== UPF2 Regulator of nonsense transcripts UPF2 in Arabidopsis thaliana ==

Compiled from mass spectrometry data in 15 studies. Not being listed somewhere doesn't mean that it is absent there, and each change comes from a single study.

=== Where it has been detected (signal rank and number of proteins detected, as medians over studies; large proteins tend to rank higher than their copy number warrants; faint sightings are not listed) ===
- cultured cells | rank 1600 of 3500 (1 study)
- seedling | rank 2700 of 5600 (6 studies, 1800 to 3600)
- cell suspension culture | rank 2800 of 4800 (1 study)
- root | rank 3800 of 7800 (2 studies, 2700 to 4900)
- seed | rank 4300 of 7800 (1 study)
- whole plant | rank 4700 of 8500 (2 studies, 4300 to 5200)

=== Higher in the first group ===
- pNHP1 line vs wild type [leaves of 28-day-old Arabidopsis thaliana plants]: quantified only in pNHP1 (n=3)
- pNHP2 line vs wild type [leaves of 28-day-old Arabidopsis thaliana plants]: quantified only in pNHP2 (n=3)

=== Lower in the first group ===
- Cvi-0 vs Col-0, imbibed seeds, monosomal fraction [seeds of Arabidopsis thaliana accession Cvi-0 vs seeds of Arabidopsis thaliana accession Col-0]: 3.1-fold (n=3)
- nitrogen starvation vs control with nitrogen [Arabidopsis thaliana Col-0 plants]: 1.6-fold (n=4)
- nitrogen starvation vs control with nitrogen, in atg7 knockout [Arabidopsis thaliana plants]: 1.9-fold (n=4)
- nitrogen starvation vs control with nitrogen, in atg8 nine-gene mutant [Arabidopsis thaliana plants]: 1.6-fold (n=4)

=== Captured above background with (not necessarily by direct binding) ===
- PININ-TurboID vs TurboID-YFP control [streptavidin pull-downs from 10-day-old Arabidopsis thaliana seedlings]: quantified only in PININ-TurboID (n=3)

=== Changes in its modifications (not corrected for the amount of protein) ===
- S969 and/or S985 phosphorylation (F4IUX6): phosphate vs phosphate-starved [Arabidopsis thaliana suspension cell cultures]: 5.8-fold lower (n=4)
- S971 phosphorylation (F4IUX6): phosphate vs phosphate-starved [Arabidopsis thaliana suspension cell cultures]: 5.9-fold lower (n=4)